# PC P-40:8

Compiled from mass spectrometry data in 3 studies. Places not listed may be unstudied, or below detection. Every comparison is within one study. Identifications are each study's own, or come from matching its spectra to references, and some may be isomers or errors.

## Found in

- MDA-MB-468 cells (Homo sapiens)  1 study
- SKOV3IP1 cells (Homo sapiens)  1 study
- blood plasma (Mus musculus)  1 study

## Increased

- 370 µM homocysteine for 8 h vs 100 µM methionine at 0 h — human MDA-MB-468 breast cancer cells — 2.3-fold (n=3)